Oryza sativa Os01g0143300 (Os01g0143300 protein)

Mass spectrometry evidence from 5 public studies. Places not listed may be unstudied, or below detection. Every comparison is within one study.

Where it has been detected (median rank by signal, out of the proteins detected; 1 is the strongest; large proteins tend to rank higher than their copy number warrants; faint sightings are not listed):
- seed  no. 1000 of 6000 (1 study)
- leaf  no. 3000 of 7700 (4 studies, 770 to 4800)
- seedling  no. 2700 of 4200 (1 study)